## NLN – Neurolysin, Chlorocebus sabaeus

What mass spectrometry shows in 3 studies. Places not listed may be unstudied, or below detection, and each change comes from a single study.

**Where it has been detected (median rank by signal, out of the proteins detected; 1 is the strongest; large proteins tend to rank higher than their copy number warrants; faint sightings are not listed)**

  COS-7 cells [rank 2600 of 7900 (1 study)]
  Vero E6 cells [rank 2500 of 5100 (2 studies, 1300 to 3700)]
  Vero E6 cells (Chlorocebus sabaeus with Severe acute respiratory syndrome coronavirus 2) [rank 2700 of 5200 (2 studies, 2100 to 3300)]